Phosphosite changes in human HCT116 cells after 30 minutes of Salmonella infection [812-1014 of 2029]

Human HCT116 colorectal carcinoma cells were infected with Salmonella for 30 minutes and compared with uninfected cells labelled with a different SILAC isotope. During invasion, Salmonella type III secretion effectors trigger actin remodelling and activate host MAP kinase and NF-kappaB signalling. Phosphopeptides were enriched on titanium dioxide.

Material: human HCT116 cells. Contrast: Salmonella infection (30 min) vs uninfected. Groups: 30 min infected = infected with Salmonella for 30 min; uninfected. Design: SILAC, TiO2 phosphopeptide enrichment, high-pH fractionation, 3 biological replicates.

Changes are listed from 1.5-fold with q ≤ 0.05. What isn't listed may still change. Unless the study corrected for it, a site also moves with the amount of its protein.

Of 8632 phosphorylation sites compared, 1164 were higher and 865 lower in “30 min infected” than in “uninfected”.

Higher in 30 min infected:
  OSBPL9 S324, Oxysterol-binding protein-related protein 9 [Q96SU4] — 2.5x, q=0.01
  PAFAH1B2 T220, Platelet-activating factor acetylhydrolase IB subunit alpha2 [P68402] — 2.5x, q=0.02
  ARHGEF12 S190, Rho guanine nucleotide exchange factor 12 [Q9NZN5] — 2.5x, q=0.009
  EI24 S320, Etoposide-induced protein 2.4 homolog [O14681] — 2.5x, q=0.005
  NFKB2 S23, Nuclear factor NF-kappa-B p100 subunit [Q00653] — 2.5x, q=0.005
  PPHLN1 S110, Periphilin-1 [Q8NEY8] — 2.5x, q=0.007
  ITPRID2 S665, Protein ITPRID2 [P28290] — 2.5x, q=0.02
  HSPB1 S82, Heat shock protein beta-1 [P04792] — 2.5x, q=0.003
  SENP2 S344, Sentrin-specific protease 2 [Q9HC62] — 2.5x, q=0.003
  CAMKK1 S458, Calcium/calmodulin-dependent protein kinase kinase 1 [Q8N5S9] — 2.5x, q=0.01
  KIF2A S140, Kinesin-like protein KIF2A [O00139] — 2.5x, q=0.003
  SH3RF1 S532, E3 ubiquitin-protein ligase SH3RF1 [Q7Z6J0] — 2.5x, q=0.007
  ITPR3 S1832, Inositol 1,4,5-trisphosphate-gated calcium channel ITPR3 [Q14573] — 2.5x, q=0.008
  JUN/JUND S73, Transcription factor Jun [P05412] — 2.5x, q=0.003
  JUN S63, Transcription factor Jun [P05412] — 2.5x, q=0.004
  CEP192 S2250, Centrosomal protein of 192 kDa [Q8TEP8] — 2.5x, q=0.007
  CALD1 S129, Caldesmon [Q05682] — 2.5x, q=0.007
  SNW1 S33, SNW domain-containing protein 1 [Q13573] — 2.5x, q=0.009
  PRKRA S18, Interferon-inducible double-stranded RNA-dependent protein kinase activator A [O75569] — 2.5x, q=0.003
  EHBP1L1 S734, EH domain-binding protein 1-like protein 1 [Q8N3D4] — 2.5x, q=0.008
  SH2D4A S315, SH2 domain-containing protein 4A [Q9H788] — 2.5x, q=0.003
  RIC1 S1037, RAB6A-GEF complex partner protein 1 [Q4ADV7] — 2.5x, q=0.01
  COBLL1 S911, Cordon-bleu protein-like 1 [Q53SF7] — 2.4x, q=0.008
  DENND4C S1184, DENN domain-containing protein 4C [Q5VZ89] — 2.4x, q=0.008
  ANO6 S909, Anoctamin-6 [Q4KMQ2] — 2.4x, q=0.004
  NCOR2 T946, Nuclear receptor corepressor 2 [Q9Y618] — 2.4x, q=0.008
  SNAPIN T14, SNARE-associated protein Snapin [O95295] — 2.4x, q=0.002
  GRK2 S670, Beta-adrenergic receptor kinase 1 [P25098] — 2.4x, q=0.003
  NUP153 S516, Nuclear pore complex protein Nup153 [P49790] — 2.4x, q=0.009
  DCBLD2 S720, Discoidin, CUB and LCCL domain-containing protein 2 [Q96PD2] — 2.4x, q=0.003
  PFKFB3 S461, 6-phosphofructo-2-kinase/fructose-2,6-bisphosphatase 3 [Q16875] — 2.4x, q=0.003
  PKP4 S406, Plakophilin-4 [Q99569] — 2.4x, q=0.02
  BCL2L13 S420, Bcl-2-like protein 13 [Q9BXK5] — 2.4x, q=0.002
  SLC2A1 S465, Solute carrier family 2, facilitated glucose transporter member 1 [P11166] — 2.4x, q=0.009
  EPB41 S709, Protein 4.1 [P11171] — 2.4x, q=0.003
  THRAP3 S575, Thyroid hormone receptor-associated protein 3 [Q9Y2W1] — 2.4x, q=0.03
  REEP4 S224, Receptor expression-enhancing protein 4 [Q9H6H4] — 2.4x, q=0.03
  EXPH5 S1162, Exophilin-5 [Q8NEV8] — 2.4x, q=0.009
  PHF3 S1925, PHD finger protein 3 [Q92576] — 2.4x, q=0.004
  MAPRE1 S9, Microtubule-associated protein RP/EB family member 1 [Q15691] — 2.4x, q=0.008
  ZMYM4 T217, Zinc finger MYM-type protein 4 [Q5VZL5] — 2.4x, q=0.009
  ZC3HAV1 T375, Zinc finger CCCH-type antiviral protein 1 [Q7Z2W4] — 2.4x, q=0.02
  STX12 S142, Syntaxin-12 [Q86Y82] — 2.4x, q=0.004
  ARHGEF2 S142, Rho guanine nucleotide exchange factor 2 [Q92974] — 2.4x, q=0.008
  ERBIN T917, Erbin [Q96RT1] — 2.4x, q=0.01
  KAT7 S53, Histone acetyltransferase KAT7 [O95251] — 2.4x, q=0.005
  PXN S258, Paxillin [P49023] — 2.4x, q=0.005
  AKAP11 T1485, A-kinase anchor protein 11 [Q9UKA4] — 2.4x, q=0.01
  HECTD1 S1544, E3 ubiquitin-protein ligase HECTD1 [Q9ULT8] — 2.4x, q=0.008
  MAP7D1 T813, MAP7 domain-containing protein 1 [Q3KQU3] — 2.4x, q=0.03
  TACC3 S317, Transforming acidic coiled-coil-containing protein 3 [Q9Y6A5] — 2.4x, q=0.003
  VAPA S166, Vesicle-associated membrane protein-associated protein A [Q9P0L0] — 2.4x, q=0.003
  SRP68 S267, Signal recognition particle subunit SRP68 [Q9UHB9] — 2.4x, q=0.003
  KIF13B S1795, Kinesin-like protein KIF13B [Q9NQT8] — 2.4x, q=0.02
  MYO9B S1323, Unconventional myosin-IXb [Q13459] — 2.4x, q=0.004
  LAD1 S123, Ladinin-1 [O00515] — 2.4x, q=0.003
  MACROH2A1 T178, Core histone macro-H2A.1 [O75367] — 2.4x, q=0.01
  HPS5 S437, BLOC-2 complex member HPS5 [Q9UPZ3] — 2.4x, q=0.02
  RIPK2 S527, Receptor-interacting serine/threonine-protein kinase 2 [O43353] — 2.4x, q=0.008
  DMXL1 S574, DmX-like protein 1 [Q9Y485] — 2.3x, q=0.003
  HAUS6 S805, HAUS augmin-like complex subunit 6 [Q7Z4H7] — 2.3x, q=0.003
  SACS S1779, Sacsin [Q9NZJ4] — 2.3x, q=0.003
  FUBP1 S140, Far upstream element-binding protein 1 [Q96AE4] — 2.3x, q=0.009
  SRC S75, Proto-oncogene tyrosine-protein kinase Src [P12931] — 2.3x, q=0.004
  CSPP1 S527, Centrosome and spindle pole-associated protein 1 [Q1MSJ5] — 2.3x, q=0.01
  NUP107 S37, Nuclear pore complex protein Nup107 [P57740] — 2.3x, q=0.007
  STRN S259, Striatin [O43815] — 2.3x, q=0.03
  KRT18 S399, Keratin, type I cytoskeletal 18 [P05783] — 2.3x, q=0.04
  RPL24 T83, Large ribosomal subunit protein eL24 [P83731] — 2.3x, q=0.008
  PHLDB1 S543, Pleckstrin homology-like domain family B member 1 [Q86UU1] — 2.3x, q=0.01
  FRMD5 T466, FERM domain-containing protein 5 [Q7Z6J6] — 2.3x, q=0.003
  ERF S531, ETS domain-containing transcription factor ERF [P50548] — 2.3x, q=0.004
  CDC42BPA S1651, Serine/threonine-protein kinase MRCK alpha [Q5VT25] — 2.3x, q=0.009
  DCAF10 S349, DDB1- and CUL4-associated factor 10 [Q5QP82] — 2.3x, q=0.005
  ARID4A S147 and/or T151, AT-rich interactive domain-containing protein 4A [P29374] — 2.3x, q=0.004
  LMNA S406, Prelamin-A/C [P02545] — 2.3x, q=0.009
  STMN1 S16, Stathmin [P16949] — 2.3x, q=0.003
  OSBP S385, Oxysterol-binding protein 1 [P22059] — 2.3x, q=0.003
  OSBP S389, Oxysterol-binding protein 1 [P22059] — 2.3x, q=0.003
  MAST3 S847, Microtubule-associated serine/threonine-protein kinase 3 [O60307] — 2.3x, q=0.003
  CAMSAP3 S487, Calmodulin-regulated spectrin-associated protein 3 [Q9P1Y5] — 2.3x, q=0.009
  ANXA2 S12, Annexin A2 [P07355] — 2.3x, q=0.004
  ARHGEF10 S379, Rho guanine nucleotide exchange factor 10 [O15013] — 2.3x, q=0.009
  BCL9L S915, B-cell CLL/lymphoma 9-like protein [Q86UU0] — 2.3x, q=0.009
  TRIM41 S315, E3 ubiquitin-protein ligase TRIM41 [Q8WV44] — 2.3x, q=0.005
  HACE1 S385, E3 ubiquitin-protein ligase HACE1 [Q8IYU2] — 2.3x, q=0.01
  UCK1 S253, Uridine-cytidine kinase 1 [Q9HA47] — 2.3x, q=0.009
  MAP3K7 S389, Mitogen-activated protein kinase kinase kinase 7 [O43318] — 2.3x, q=0.01
  SHC1 S139, SHC-transforming protein 1 [P29353] — 2.3x, q=0.003
  VGLL4 S149, Transcription cofactor vestigial-like protein 4 [Q14135] — 2.3x, q=0.01
  TBC1D5 S572, TBC1 domain family member 5 [Q92609] — 2.3x, q=0.003
  IRF2BPL S657, Probable E3 ubiquitin-protein ligase IRF2BPL [Q9H1B7] — 2.3x, q=0.05
  RRP1B S706, Ribosomal RNA processing protein 1 homolog B [Q14684] — 2.3x, q=0.003
  ARID1A S1184, AT-rich interactive domain-containing protein 1A [O14497] — 2.3x, q=0.003
  SERBP1 S330, SERPINE1 mRNA-binding protein 1 [Q8NC51] — 2.3x, q=0.02
  NHSL1 S1495, NHS-like protein 1 [Q5SYE7] — 2.3x, q=0.004
  AAK1 S652, AP2-associated protein kinase 1 [Q2M2I8] — 2.3x, q=0.003
  EPB41 S664, Protein 4.1 [P11171] — 2.3x, q=0.006
  FASN S265, Fatty acid synthase [P49327] — 2.3x, q=0.01
  MIB1 S416, E3 ubiquitin-protein ligase MIB1 [Q86YT6] — 2.3x, q=0.007
  ALS2 S353 and/or S356, Alsin [Q96Q42] — 2.2x, q=0.01

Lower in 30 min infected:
  ECT2 S866, Protein ECT2 [Q9H8V3] — 2x, q=0.03
  FAM83G S760, Protein FAM83G [A6ND36] — 2x, q=0.01
  HMGCS1 S495, Hydroxymethylglutaryl-CoA synthase, cytoplasmic [Q01581] — 2x, q=0.01
  SIPA1L1 S1255, Signal-induced proliferation-associated 1-like protein 1 [O43166] — 2x, q=0.02
  SEPTIN9 S30, Septin-9 [Q9UHD8] — 2x, q=0.02
  BMP2K T1014, BMP-2-inducible protein kinase [Q9NSY1] — 2x, q=0.03
  COBL S324, Protein cordon-bleu [O75128] — 2x, q=0.01
  TCOF1 S503, Treacle protein [Q13428] — 2x, q=0.01
  FAM120A S1023, Constitutive coactivator of PPAR-gamma-like protein 1 [Q9NZB2] — 2x, q=0.01
  PELP1 T745, Proline-, glutamic acid- and leucine-rich protein 1 [Q8IZL8] — 2x, q=0.03
  TP53 S315, Cellular tumor antigen p53 [P04637] — 2x, q=0.01
  DYNC1LI1 S421, Cytoplasmic dynein 1 light intermediate chain 1 [Q9Y6G9] — 2x, q=0.01
  ERC1 S21, ELKS/Rab6-interacting/CAST family member 1 [Q8IUD2] — 2x, q=0.01
  AHNAK S5851, Neuroblast differentiation-associated protein AHNAK [Q09666] — 2x, q=0.02
  FBRSL1 S790, Fibrosin-1-like protein [Q9HCM7] — 2x, q=0.03
  EIF4G1 S1231, Eukaryotic translation initiation factor 4 gamma 1 [Q04637] — 2x, q=0.02
  EIF4EBP1 S94, Eukaryotic translation initiation factor 4E-binding protein 1 [Q13541] — 2x, q=0.03
  UBAP2L S416, Ubiquitin-associated protein 2-like [Q14157] — 2x, q=0.01
  XRN2 S678, 5'-3' exoribonuclease 2 [Q9H0D6] — 2x, q=0.01
  MYBBP1A S1314, Myb-binding protein 1A [Q9BQG0] — 2x, q=0.03
  MYBBP1A S1290, Myb-binding protein 1A [Q9BQG0] — 2x, q=0.03
  NAA30 T117, N-alpha-acetyltransferase 30 [Q147X3] — 2x, q=0.03
  NFE2L2 S215, Nuclear factor erythroid 2-related factor 2 [Q16236] — 2x, q=0.03
  TERF2 S365, Telomeric repeat-binding factor 2 [Q15554] — 2x, q=0.03
  CSNK1D S331, Casein kinase I isoform delta [P48730] — 2x, q=0.01
  DENND5A T1079, DENN domain-containing protein 5A [Q6IQ26] — 2x, q=0.03
  SLC20A1 S335, Sodium-dependent phosphate transporter 1 [Q8WUM9] — 2x, q=0.01
  ITGB4 S1069, Integrin beta-4 [P16144] — 2x, q=0.01
  RIF1 S2348, Telomere-associated protein RIF1 [Q5UIP0] — 2x, q=0.03
  ATXN2L S339, Ataxin-2-like protein [Q8WWM7] — 2x, q=0.03
  ELF1 T191, ETS-related transcription factor Elf-1 [P32519] — 2x, q=0.03
  CSPP1 S920, Centrosome and spindle pole-associated protein 1 [Q1MSJ5] — 2x, q=0.03
  NAV1 S528, Neuron navigator 1 [Q8NEY1] — 2x, q=0.01
  GTF2F2 S142, General transcription factor IIF subunit 2 [P13984] — 2x, q=0.04
  AFDN S1265, Afadin [P55196] — 2x, q=0.03
  TANK S129, TRAF family member-associated NF-kappa-B activator [Q92844] — 2x, q=0.03
  STK24 T184, Serine/threonine-protein kinase 24 [Q9Y6E0] — 2x, q=0.01
  REPS1 S740, RalBP1-associated Eps domain-containing protein 1 [Q96D71] — 2x, q=0.03
  STK10 S514, Serine/threonine-protein kinase 10 [O94804] — 2x, q=0.03
  FAM171A1 S460, Protein FAM171A1 [Q5VUB5] — 2x, q=0.02
  ARHGAP39 S286, Rho GTPase-activating protein 39 [Q9C0H5] — 2x, q=0.03
  CLASP2 S360, CLIP-associating protein 2 [O75122] — 2x, q=0.05
  MAP7D1 S460, MAP7 domain-containing protein 1 [Q3KQU3] — 2x, q=0.03
  DDX20 S500, Probable ATP-dependent RNA helicase DDX20 [Q9UHI6] — 2x, q=0.03
  DSG2 S680, Desmoglein-2 [Q14126] — 2x, q=0.01
  ABL2 S620, Tyrosine-protein kinase ABL2 [P42684] — 2x, q=0.01
  EPS15L1 T239, Epidermal growth factor receptor substrate 15-like 1 [Q9UBC2] — 2x, q=0.03
  BAG3 S291, BAG family molecular chaperone regulator 3 [O95817] — 2x, q=0.04
  TBC1D24 S480, TBC1 domain family member 24 [Q9ULP9] — 2x, q=0.03
  POLR1G S172, DNA-directed RNA polymerase I subunit RPA34 [O15446] — 2x, q=0.03
  MYSM1 S110, Deubiquitinase MYSM1 [Q5VVJ2] — 2x, q=0.02
  MRGBP S195, MRG/MORF4L-binding protein [Q9NV56] — 2x, q=0.01
  PKP2 S135, Plakophilin-2 [Q99959] — 2x, q=0.01
  SARG T456, Specifically androgen-regulated gene protein [Q9BW04] — 2x, q=0.03
  ORC2 T226, Origin recognition complex subunit 2 [Q13416] — 2x, q=0.01
  DOCK7 S1438, Dedicator of cytokinesis protein 7 [Q96N67] — 2x, q=0.01
  ADAM9 T761, Disintegrin and metalloproteinase domain-containing protein 9 [Q13443] — 2x, q=0.03
  CCNY T331, Cyclin-Y [Q8ND76] — 2x, q=0.03
  SON S1769, Protein SON [P18583] — 2x, q=0.03
  XRCC4 S259, DNA repair protein XRCC4 [Q13426] — 2x, q=0.01
  PIP4K2A T3, Phosphatidylinositol 5-phosphate 4-kinase type-2 alpha [P48426] — 1.9x, q=0.03
  IRF2BP1 S66, Interferon regulatory factor 2-binding protein 1 [Q8IU81] — 1.9x, q=0.02
  MAP4 S1073, Microtubule-associated protein 4 [P27816] — 1.9x, q=0.01
  SRRM1 S234, Serine/arginine repetitive matrix protein 1 [Q8IYB3] — 1.9x, q=0.03
  ARHGAP29 S1144, Rho GTPase-activating protein 29 [Q52LW3] — 1.9x, q=0.02
  PKP2 T63, Plakophilin-2 [Q99959] — 1.9x, q=0.01
  FBXL19 S408, F-box/LRR-repeat protein 19 [Q6PCT2] — 1.9x, q=0.05
  AHNAK S5739, Neuroblast differentiation-associated protein AHNAK [Q09666] — 1.9x, q=0.01
  ANAPC1 S377, Anaphase-promoting complex subunit 1 [Q9H1A4] — 1.9x, q=0.01
  CDK13 S525, Cyclin-dependent kinase 13 [Q14004] — 1.9x, q=0.03
  ARID4A S1140 and/or S1145, AT-rich interactive domain-containing protein 4A [P29374] — 1.9x, q=0.03
  STK10 S438, Serine/threonine-protein kinase 10 [O94804] — 1.9x, q=0.03
  FTSJ3 S677, pre-rRNA 2'-O-ribose RNA methyltransferase FTSJ3 [Q8IY81] — 1.9x, q=0.01
  FAM193A S1144, Protein FAM193A [P78312] — 1.9x, q=0.02
  MAST2 S1381, Microtubule-associated serine/threonine-protein kinase 2 [Q6P0Q8] — 1.9x, q=0.03
  ATXN2 S889, Ataxin-2 [Q99700] — 1.9x, q=0.01
  OSBPL8 T39, Oxysterol-binding protein-related protein 8 [Q9BZF1] — 1.9x, q=0.03
  AFF4 S706, AF4/FMR2 family member 4 [Q9UHB7] — 1.9x, q=0.02
  BLM S168, Bloom syndrome protein [P54132] — 1.9x, q=0.04
  NSD1 S2397, Histone-lysine N-methyltransferase, H3 lysine-36 specific [Q96L73] — 1.9x, q=0.03
  TNKS1BP1 S1024, 182 kDa tankyrase-1-binding protein [Q9C0C2] — 1.9x, q=0.02
  HABP4 S108, Intracellular hyaluronan-binding protein 4 [Q5JVS0] — 1.9x, q=0.03
  NFKB1 S907, Nuclear factor NF-kappa-B p105 subunit [P19838] — 1.9x, q=0.01
  MPRIP S362, Myosin phosphatase Rho-interacting protein [Q6WCQ1] — 1.9x, q=0.03
  HTR3B S175, 5-hydroxytryptamine receptor 3B [O95264] — 1.9x, q=0.01
  NAT10 S984, RNA cytidine acetyltransferase [Q9H0A0] — 1.9x, q=0.01
  CAST S364, Calpastatin [P20810] — 1.9x, q=0.02
  CHAMP1 S297, Chromosome alignment-maintaining phosphoprotein 1 [Q96JM3] — 1.9x, q=0.04
  GNL3L S465, Guanine nucleotide-binding protein-like 3-like protein [Q9NVN8] — 1.9x, q=0.01
  RAD51AP1 S120, RAD51-associated protein 1 [Q96B01] — 1.9x, q=0.03
  RANBP2 T2613, E3 SUMO-protein ligase RanBP2 [P49792] — 1.9x, q=0.03
  CLASP2 S1012, CLIP-associating protein 2 [O75122] — 1.9x, q=0.03
  FLNB S983, Filamin-B [O75369] — 1.9x, q=0.01
  SCRIB S853, Protein scribble homolog [Q14160] — 1.9x, q=0.04
  NHSL3 S862, NHS-like protein 3 [Q9P206] — 1.9x, q=0.03
  PCM1 T79, Pericentriolar material 1 protein [Q15154] — 1.9x, q=0.03
  SRBD1 S964, S1 RNA-binding domain-containing protein 1 [Q8N5C6] — 1.9x, q=0.03
  CAP1 S310, Adenylyl cyclase-associated protein 1 [Q01518] — 1.9x, q=0.03
  LMNB1 S23, Lamin-B1 [P20700] — 1.9x, q=0.01
  BOLA1 S81, BolA-like protein 1 [Q9Y3E2] — 1.9x, q=0.03
  RIF1 S2161, Telomere-associated protein RIF1 [Q5UIP0] — 1.9x, q=0.01
  BCL9L S21, B-cell CLL/lymphoma 9-like protein [Q86UU0] — 1.9x, q=0.02